## Oxysterol-binding protein homolog 4 (KES1) in Saccharomyces cerevisiae

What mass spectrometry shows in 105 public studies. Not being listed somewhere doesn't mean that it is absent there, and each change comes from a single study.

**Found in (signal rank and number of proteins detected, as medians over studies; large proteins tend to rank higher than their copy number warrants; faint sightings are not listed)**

* cultured cells; no. 430 of 2800 (92 studies, middle half 340 to 550)
* colonies; no. 540 of 2500 (1 study)
* meiotic cells; no. 580 of 2600 (1 study)

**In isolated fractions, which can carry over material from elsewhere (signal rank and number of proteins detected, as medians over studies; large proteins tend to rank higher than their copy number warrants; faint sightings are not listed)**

* cultured cells, vacuoles; no. 110 of 2000 (2 studies, 77 to 150)
* cultured cells, 12,000 g pellet; no. 180 of 3600 (1 study)
* cultured cells, 6,000 g pellet; no. 200 of 4000 (1 study)
* cultured cells, 24,000 g pellet; no. 210 of 3400 (1 study)
* cultured cells, crude membranes; no. 300 of 3500 (1 study)
* cultured cells, 78,000 g pellet; no. 280 of 2800 (1 study)
* cultured cells, soluble fraction; no. 340 of 2700 (3 studies, 290 to 340)
* cultured cells, 3,000 g pellet; no. 460 of 3900 (1 study)
* cultured cells, nucleus; no. 440 of 3400 (2 studies, 380 to 480)
* cultured cells, chromatin; no. 580 of 4300 (2 studies, 420 to 750)
* cultured cells, insoluble fraction; no. 500 of 3000 (2 studies, 450 to 550)
* cultured cells, mitochondria; no. 540 of 3000 (3 studies, 180 to 580)
* cultured cells, cytosol; no. 510 of 2600 (1 study)
* cultured cells, 1,000 g pellet; no. 630 of 3900 (1 study)

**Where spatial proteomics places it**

* golgi apparatus; yeast cells
* Golgi apparatus; yeast cells

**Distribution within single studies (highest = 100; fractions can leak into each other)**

* fractions of cultured cells: crude membranes 100, whole 72, ER membranes, Rtn1 immunoisolation 31, carbonate-washed membranes 8
* fractions of cultured cells: 6,000 g pellet 100, 12,000 g pellet 92, 24,000 g pellet 73, 3,000 g pellet 50, down to cytosol 28

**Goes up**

* Saccharomyces cerevisiae chemostat cultures at dilution rate 0.2 per hour | nitrogen limitation (C/N 30) vs carbon limitation | 1.7× (n=2)
* Saccharomyces cerevisiae chemostat cultures at dilution rate 0.2 per hour | nitrogen limitation (C/N 50) vs carbon limitation | 2.3× (n=2)
* Saccharomyces cerevisiae chemostat cultures at dilution rate 0.2 per hour | nitrogen limitation (C/N 115) vs carbon limitation | 2.6× (n=2)

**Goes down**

* soluble fraction of Saccharomyces cerevisiae cultures | 46 °C for 30 min vs 25 °C | 4.5× (n=3)
* Saccharomyces cerevisiae cells | 42 °C for 60 min vs 25 °C, wild type | 1.6× (n=3)
* diploid SK1 budding yeast cells | 10 h vs 0 h in sporulation medium | 1.5× (n=3)

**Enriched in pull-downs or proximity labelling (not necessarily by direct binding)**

* streptavidin pull-downs from Saccharomyces cerevisiae cells overexpressing Pex3 under the TEF1 promoter, grown in YPAD with biotin | Pex3-TurboID pull-down vs control without TurboID, both with 100 µM biotin for 3 h | 14× (n=3)

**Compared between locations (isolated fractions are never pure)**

* Saccharomyces cerevisiae cells expressing Elo3 bait grown in SCD complete medium | Elo3-isolated ER membranes vs whole cell lysate | 6.7× lower (n=3)
* Saccharomyces cerevisiae cells expressing Rtn1 bait grown in SCD complete medium | Rtn1-isolated ER membranes vs whole cell lysate | 6.7× lower (n=3)

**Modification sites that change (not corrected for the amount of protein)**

* S389 phosphorylation (P35844): Saccharomyces cerevisiae BY4741 cells | starvation vs exponential growth | 2.1× higher (n=2)
* T337 phosphorylation (P35844): Saccharomyces cerevisiae wild-type cells grown in synthetic dextrose complete medium | nitrogen starvation vs exponential growth, wild type | 2× lower (n=6)